## Homo sapiens ALDOC (Fructose-bisphosphate aldolase C) [P09972] (entries 1 to 272 of 1362)

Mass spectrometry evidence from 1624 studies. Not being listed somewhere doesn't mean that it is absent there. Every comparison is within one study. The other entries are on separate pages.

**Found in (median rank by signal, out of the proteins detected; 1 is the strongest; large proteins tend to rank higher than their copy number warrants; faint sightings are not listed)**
Purkinje cells | no. 9 of 3400 (1 study)
cerebellum | no. 16 of 3700 (5 studies, 11 to 32)
brainstem | no. 23 of 4000 (1 study)
entorhinal cortex | no. 26 of 4800 (1 study)
CA1 region of hippocampus | no. 29 of 5300 (1 study)
perirhinal cortex | no. 28 of 4900 (1 study)
medulla oblongata | no. 22 of 2900 (1 study)
premotor cortex | no. 26 of 3700 (1 study)
hippocampus | no. 28 of 4100 (4 studies, 15 to 59)
occipital cortex | no. 28 of 3800 (1 study)
dorsolateral prefrontal cortex | no. 31 of 2800 (1 study)
temporal lobe | no. 38 of 3800 (1 study)
brain | no. 40 of 3800 (7 studies, 25 to 140)
dentate gyrus | no. 46 of 4900 (1 study)
motor cortex | no. 38 of 3000 (1 study)
frontal cortex | no. 43 of 3500 (6 studies, 15 to 96)
retina | no. 50 of 4100 (2 studies, 18 to 82)
prefrontal cortex | no. 32 of 1600 (3 studies, 11 to 57)
cerebral cortex | no. 54 of 4600 (6 studies, 35 to 470)
sensorimotor cortex | no. 47 of 3200 (1 study)
parietal cortex | no. 52 of 3700 (1 study)
high-grade glioma | no. 52 of 3500 (2 studies, 29 to 75)
HEL cells | no. 66 of 5500 (1 study)
middle temporal gyrus | no. 51 of 3200 (1 study)
olfactory bulb | no. 50 of 3000 (2 studies, 34 to 67)
amygdala | no. 38 of 1700 (1 study)
MUTZ-3 cells | no. 62 of 4200 (1 study)
substantia nigra | no. 55 of 3200 (4 studies, 35 to 72)
decidua | no. 47 of 1900 (1 study)
bone marrow mesenchymal progenitor cells | no. 64 of 3500 (1 study)
HepAD38 cells | no. 73 of 4400 (1 study)
lens | no. 34 of 880 (2 studies, 25 to 42)
LP-1 cells | no. 100 of 8100 (1 study)
white matter | no. 50 of 2000 (6 studies, 36 to 320)
hippocampal graft (Homo sapiens with Mus musculus) | no. 100 of 7600 (1 study)
spinal cord | no. 34 of 820 (1 study)
epithelial cells | no. 64 of 2900 (1 study)
enteroids | no. 96 of 6300 (1 study)
stem cell-derived cardiomyocyte aggregates | no. 81 of 4000 (1 study)
left atrium | no. 97 of 5300 (1 study)
glioblastoma tumor | no. 78 of 3100 (1 study)
imBMEP-A cells | no. 83 of 3500 (1 study)
SEM cells | no. 130 of 8100 (1 study)
intestinal epithelial cell monolayers | no. 110 of 5500 (1 study)
BT40 cells | no. 100 of 4600 (1 study)
KCNR cells | no. 140 of 8700 (1 study)
lymphoma cell lines | no. 140 of 9100 (1 study)
cerebral arteries | no. 32 of 430 (1 study)
A375R cells | no. 120 of 5600 (1 study)
intrahepatic cholangiocarcinoma cell lines | no. 85 of 2700 (1 study)
right ventricle myocardium | no. 85 of 2600 (1 study)
OECM-1 cells | no. 140 of 6700 (1 study)
jejunal enteroids | no. 140 of 6700 (1 study)
brain parenchyma | no. 42 of 570 (1 study)
brain capillary | no. 37 of 390 (1 study)
right atrium | no. 140 of 5200 (2 studies, 82 to 190)
Mast97 cells | no. 180 of 8700 (1 study)
MAST109 cells | no. 180 of 8700 (1 study)
neural retina | no. 56 of 810 (1 study)
monocyte-derived mature dendritic cells | no. 120 of 3900 (1 study)
LN-18 cells | no. 99 of 2300 (1 study)
OVCAR-8 cells | no. 160 of 6000 (3 studies, 130 to 3000)
brain organoids (Homo sapiens with Oropouche virus) | no. 160 of 5200 (1 study)
mature monocyte-derived dendritic cells (Homo sapiens with human herpesvirus 1) | no. 140 of 3800 (1 study)
mature monocyte-derived dendritic cells | no. 140 of 3800 (1 study)
cytotrophoblast progenitor cells | no. 120 of 2900 (1 study)
vertebral bone marrow | no. 64 of 760 (1 study)
femoral artery | no. 150 of 3600 (1 study)
heart left ventricle | no. 140 of 3100 (5 studies, 94 to 200)
temporal cortex | no. 170 of 4800 (2 studies, 150 to 190)
neuroblastoma cells | no. 98 of 1600 (3 studies, 53 to 690)
trophectoderm stem cells | no. 140 of 3000 (1 study)
mature monocyte-derived dendritic cells (Homo sapiens with human herpesvirus 2) | no. 160 of 3800 (1 study)
NT2-D1 cells | no. 180 of 4800 (1 study)
monocyte-derived mature dendritic cells (Homo sapiens with Human alphaherpesvirus 2) | no. 160 of 3900 (1 study)
cartilage chondrocytes | no. 140 of 3100 (1 study)
monocyte-derived mature dendritic cells (Homo sapiens with Human alphaherpesvirus 1) | no. 160 of 3900 (1 study)
OPM-2 cells | no. 230 of 8100 (1 study)
left ventricle myocardium | no. 130 of 2700 (3 studies, 120 to 160)
glioblastoma cells | no. 150 of 3400 (6 studies, 95 to 1200)
left atrial appendage | no. 120 of 2200 (1 study)
MNT-1 cells | no. 200 of 5800 (2 studies, 43 to 360)
anterior lens capsule | no. 200 of 5500 (1 study)
Huh7 xenograft tumor (Homo sapiens with Mus musculus) | no. 180 of 4400 (1 study)
alveolar type 2 epithelial cells | no. 140 of 2600 (1 study)
JJN-3 cells | no. 260 of 8400 (1 study)
tumor interstitial fluid | no. 100 of 1400 (2 studies, 71 to 140)
PC-3 and PC-3M cells | no. 150 of 2600 (1 study)
UMRC-2 cells | no. 140 of 2400 (1 study)
UPMM2 cells | no. 160 of 3000 (1 study)
dermal interstitial fluid | no. 100 of 1300 (1 study)
paraganglioma | no. 170 of 3500 (1 study)
vagina (microbial community with Homo sapiens) | no. 68 of 520 (1 study)
stratum corneum | no. 180 of 3500 (1 study)
prostate tumor xenograft | no. 120 of 1500 (1 study)
cerebellar cortex | no. 100 of 1100 (2 studies, 15 to 190)
HT-29 cells | no. 260 of 7500 (5 studies, 170 to 3500)
1321N1 cells | no. 320 of 11000 (1 study)
iPSC-derived cortical neurons | no. 230 of 5500 (2 studies, 200 to 260)
HSB-2 cells | no. 180 of 3300 (1 study)
heart | no. 150 of 2400 (6 studies, 77 to 330)
adipose-derived stem cells | no. 180 of 3100 (1 study)
NT2 cells | no. 250 of 6100 (2 studies, 170 to 330)
oral squamous cell carcinoma | no. 220 of 4600 (1 study)
bone marrow stromal stem cells | no. 200 of 3700 (1 study)
tonsil | no. 200 of 3600 (2 studies, 170 to 220)
esophageal epithelium | no. 160 of 2500 (1 study)
LM3 cells | no. 250 of 5300 (1 study)
leukemic stem/progenitor cells | no. 300 of 7800 (1 study)
granulosa cells | no. 220 of 4000 (4 studies, 120 to 420)
subcutaneous adipose tissue | no. 190 of 3100 (4 studies, 110 to 340)
epiretinal membrane | no. 120 of 1200 (1 study)
PANC-1 and stellate cell co-culture | no. 160 of 2200 (1 study)
BT-474 cells | no. 280 of 6100 (3 studies, 170 to 3200)
circulating osteoprogenitor cells | no. 190 of 2900 (1 study)
A549-ACE2 cells (Homo sapiens with Severe acute respiratory syndrome-related coronavirus) | no. 270 of 5700 (1 study)
soleus muscle | no. 250 of 4700 (2 studies, 50 to 450)
endometrium | no. 230 of 4000 (1 study)
CD3+ T cells | no. 200 of 3100 (1 study)
SK-OV-3 cells | no. 200 of 2900 (5 studies, 160 to 580)
skin-derived mast cells | no. 240 of 4100 (1 study)
C1R cells | no. 180 of 2200 (1 study)
skeletal muscle organoids | no. 110 of 920 (1 study)
CD4+ T cells | no. 270 of 5200 (4 studies, 170 to 2600)
HGEK-16 gingival keratinocytes (Homo sapiens with Aggregatibacter aphrophilus) | no. 210 of 3300 (1 study)
choroid plexus organoids | no. 300 of 6300 (1 study)
RCC4 cells | no. 300 of 6300 (1 study)
colon organoids | no. 220 of 3300 (3 studies, 140 to 740)
HGEK-16 gingival keratinocytes | no. 210 of 3100 (1 study)
SNU-387 cells | no. 310 of 6300 (2 studies, 270 to 350)
AMO-1 cells | no. 240 of 3900 (2 studies, 210 to 280)
PANC-1 cells | no. 290 of 5600 (8 studies, middle half 110 to 1000)
hepatic progenitor cells | no. 230 of 3400 (1 study)
RPMI-8226 cells | no. 270 of 4900 (3 studies, 260 to 1000)
IMR-32 cells | no. 220 of 3200 (1 study)
midbrain organoids | no. 270 of 4400 (2 studies, 110 to 430)
left ventricle | no. 290 of 5000 (5 studies, 64 to 510)
mitral valve | no. 220 of 3000 (1 study)
cerebellar white matter | no. 120 of 890 (1 study)
HGEK-16 gingival keratinocytes (Homo sapiens with Aggregatibacter aphrophilus with Aggregatibacter actinomycetemcomitans) | no. 240 of 3300 (1 study)
conventional CD4+ T cells | no. 220 of 3000 (1 study)
prostate cancer organoids | no. 350 of 7100 (1 study)
iPSC-derived midbrain dopaminergic neurons | no. 340 of 6800 (2 studies, 82 to 600)
skeletal muscle | no. 200 of 2100 (16 studies, middle half 110 to 290)
Flp-In 293 cells | no. 370 of 7700 (1 study)
naive T cells | no. 310 of 5400 (1 study)
type 2 skeletal muscle fibers | no. 190 of 1900 (1 study)
mobilized peripheral blood CD34+ cells | no. 390 of 8300 (1 study)
HGEK-16 gingival keratinocytes (Homo sapiens with Aggregatibacter actinomycetemcomitans) | no. 250 of 3300 (1 study)
articular chondrocytes | no. 280 of 4000 (2 studies, 160 to 390)
subplate | no. 130 of 830 (1 study)
lymph node | no. 200 of 2000 (1 study)
cerebral organoids | no. 340 of 5700 (8 studies, middle half 250 to 760)
anus | no. 220 of 2600 (1 study)
HUVEC-CS cells | no. 340 of 5900 (1 study)
KURAMOCHI cells | no. 320 of 5100 (1 study)
UPMM3 cells | no. 260 of 3200 (1 study)
NCI-H838 cells | no. 250 of 3100 (1 study)
cartilage | no. 120 of 620 (1 study)
regulatory T cells | no. 260 of 3100 (1 study)
A2780 cells | no. 360 of 6100 (4 studies, 220 to 710)
NB1 cells | no. 420 of 8300 (2 studies, 92 to 750)
AGS cells | no. 340 of 5300 (3 studies, 240 to 360)
451Lu cells | no. 300 of 4000 (1 study)
EA.hy926 cells | no. 430 of 7900 (2 studies, 250 to 600)
NCI-H2030 cells | no. 370 of 5600 (2 studies, 98 to 630)
myocardium | no. 260 of 2800 (1 study)
peripheral blood AML blasts | no. 360 of 5500 (1 study)
MCF7-TR cells | no. 280 of 3100 (1 study)
KMS-34 cells | no. 340 of 4700 (1 study)
skin organoid epidermis | no. 420 of 7100 (1 study)
cardiac organoids | no. 360 of 5200 (2 studies, 260 to 460)
surgical drain fluid | no. 210 of 1700 (1 study)
skeletal muscle fibers | no. 230 of 2200 (5 studies, 170 to 550)
tear fluid and conjunctival cells | no. 170 of 1100 (1 study)
LN-229 cells | no. 270 of 2900 (1 study)
seminal vesicle | no. 220 of 1800 (1 study)
medulloblastoma tumor | no. 470 of 8300 (1 study)
EBC-1 cells | no. 360 of 5000 (2 studies, 63 to 660)
peripheral blood leukemia cells | no. 390 of 5600 (3 studies, 380 to 410)
WPMY-1 cells | no. 290 of 3100 (1 study)
glioblastoma stem cells | no. 300 of 3400 (1 study)
SW1990 cells | no. 440 of 7000 (1 study)
neutrophils | no. 290 of 3100 (4 studies, 200 to 630)
meninges | no. 280 of 2800 (2 studies, 89 to 480)
medulloblastoma | no. 470 of 7700 (2 studies, 450 to 490)
urinary bladder | no. 300 of 3100 (2 studies, 120 to 470)
NALM-6 cells | no. 490 of 8100 (1 study)
lymphoblastoid cells | no. 320 of 3600 (2 studies, 290 to 360)
teratoma | no. 320 of 3400 (1 study)
iris | no. 290 of 2800 (1 study)
trigeminal ganglion | no. 270 of 2300 (1 study)
memory T cells | no. 420 of 5500 (1 study)
HFF-1 cells | no. 390 of 4700 (4 studies, 280 to 880)
SK-MEL-28 cells | no. 470 of 7000 (2 studies, 300 to 640)
SUIT-2.028 cells | no. 240 of 1700 (1 study)
SK-MEL-2 cells | no. 460 of 6600 (1 study)
induced hepatocytes | no. 440 of 5900 (1 study)
SCC13 cells | no. 380 of 4400 (1 study)
MV4-11 cells | no. 450 of 6300 (6 studies, 130 to 2900)
prostate tumor orthograft (Homo sapiens with Mus musculus) | no. 310 of 3000 (1 study)
CD34+ hematopoietic stem/progenitor cells | no. 480 of 7000 (1 study)
KBM-7 cells | no. 500 of 7500 (1 study)
lentoid bodies | no. 540 of 8700 (1 study)
T cells | no. 360 of 3700 (7 studies, 140 to 940)
2-cell embryo | no. 460 of 6100 (1 study)
PeTa cells | no. 360 of 3700 (1 study)
interventricular septum | no. 440 of 5400 (1 study)
Caco-2 cells | no. 410 of 4900 (6 studies, 53 to 2100)
naive pluripotent stem cells | no. 390 of 4300 (1 study)
BJ fibroblasts | no. 300 of 2500 (1 study)
LS180 cells | no. 620 of 11000 (1 study)
cortical organoids | no. 410 of 4800 (5 studies, 240 to 790)
type 1 skeletal muscle fibers | no. 260 of 1900 (1 study)
Patu-T cells | no. 310 of 2800 (1 study)
dermal lymphatic endothelial cells | no. 410 of 4600 (1 study)
trophectoderm-like cells | no. 560 of 8600 (1 study)
bronchial epithelial cells (Homo sapiens with Severe acute respiratory syndrome-related coronavirus) | no. 450 of 5400 (1 study)
blastocyst | no. 460 of 5800 (1 study)
BT12 cells | no. 300 of 2400 (1 study)
iPSC-derived retinal pigment epithelium | no. 530 of 7600 (1 study)
epidermis of skin equivalent | no. 370 of 3700 (1 study)
MOLT-4 cells | no. 460 of 5600 (2 studies, 250 to 680)
outer annulus fibrosus | no. 240 of 1500 (1 study)
podocytes | no. 310 of 2400 (1 study)
H1944 cells | no. 320 of 2700 (1 study)
lung adenocarcinoma cells | no. 470 of 5600 (3 studies, 410 to 1200)
gingival fibroblasts (Homo sapiens with Human alphaherpesvirus 1) | no. 450 of 5200 (1 study)
induced regulatory T cells | no. 370 of 3500 (1 study)
brain microvascular endothelial cells | no. 440 of 4900 (5 studies, 180 to 510)
CaOV3 cells | no. 450 of 5000 (1 study)
activated CD4+ T cells | no. 370 of 3400 (1 study)
JSQ-3 cells | no. 360 of 3300 (1 study)
bone marrow stromal cells | no. 340 of 2800 (2 studies, 290 to 400)
astrocytes | no. 410 of 4000 (3 studies, 270 to 2800)
hematopoietic stem cells | no. 380 of 3500 (1 study)
Ramos cells | no. 430 of 4500 (5 studies, 230 to 1300)
patient-derived glioblastoma cells | no. 420 of 4100 (1 study)
vitreous humor | no. 150 of 550 (2 studies, 120 to 190)
T-REx-293 cells | no. 550 of 7100 (2 studies, 360 to 740)
adipocytes | no. 400 of 3700 (2 studies, 360 to 440)
bronchial epithelial cells (Homo sapiens with Severe acute respiratory syndrome coronavirus 2) | no. 480 of 5400 (1 study)
Caki-2 cells | no. 300 of 2100 (2 studies, 120 to 480)
inner limiting membrane | no. 170 of 670 (1 study)
CuFi-5 cells | no. 400 of 3700 (1 study)
tumor pericytes | no. 500 of 5600 (1 study)
frontal lobe | no. 360 of 3000 (1 study)
HEL92.1.7 cells | no. 510 of 5800 (1 study)
OVSAHO cells | no. 480 of 5000 (1 study)
germinal vesicle oocytes | no. 530 of 6000 (1 study)
CD8+ T cells | no. 350 of 2600 (3 studies, 190 to 880)
A375 cells | no. 510 of 5600 (16 studies, middle half 300 to 1000)
uterosacral ligament | no. 200 of 870 (1 study)
IGROV1 cells | no. 490 of 5200 (1 study)
placenta barrier model | no. 570 of 7000 (1 study)
sural nerve | no. 210 of 920 (1 study)
gingival crevicular fluid (Homo sapiens with microbial community) | no. 340 of 2500 (1 study)
visceral adipose tissue | no. 330 of 2300 (3 studies, 190 to 890)
SW1463 cells | no. 650 of 8600 (1 study)
HCC827 cells | no. 470 of 4500 (2 studies, 320 to 620)
iPSC-derived midbrain progenitor cells | no. 570 of 6700 (1 study)
cardiac microtissue | no. 400 of 3300 (1 study)
SK-HEP-1 cells | no. 420 of 3600 (1 study)
MCF-7 cells | no. 460 of 4200 (32 studies, middle half 250 to 930)
oral squamous cell carcinoma tissue | no. 290 of 1700 (1 study)
MOLM-13 cells | no. 490 of 4800 (4 studies, 110 to 1000)
SU-DIPGXIII cells | no. 360 of 2600 (1 study)
differentiated neural progenitor cells | no. 550 of 5900 (1 study)
glioma stem cells | no. 600 of 7000 (3 studies, 310 to 1500)
saliva | no. 200 of 780 (8 studies, middle half 180 to 240)
retinal pigment epithelium | no. 610 of 7100 (1 study)
OMM2.5 cells | no. 420 of 3400 (1 study)